== VIT_06s0004g01510 (Lipoxygenase) in Vitis vinifera ==

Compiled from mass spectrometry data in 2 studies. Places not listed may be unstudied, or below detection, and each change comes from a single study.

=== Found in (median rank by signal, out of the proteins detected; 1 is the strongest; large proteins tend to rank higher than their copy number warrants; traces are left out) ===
* young leaf: rank 97 of 2400 (1 study)
* young leaf (Vitis vinifera with Grapevine red blotch virus): rank 140 of 2400 (1 study)
* leaf (Vitis vinifera with Grapevine red blotch virus): rank 190 of 3000 (1 study)
* leaf: rank 400 of 2900 (1 study)
* berry mesocarp: rank 560 of 1400 (1 study)
* leaf petiole (Vitis vinifera with Grapevine red blotch virus): rank 2100 of 4000 (1 study)

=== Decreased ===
* post-veraison vs pre-veraison [berry mesocarp of Niagara Rosada grapevine]: 2.3x (n=3)
* post-veraison vs veraison [berry mesocarp of Niagara Rosada grapevine]: 2.9x (n=3)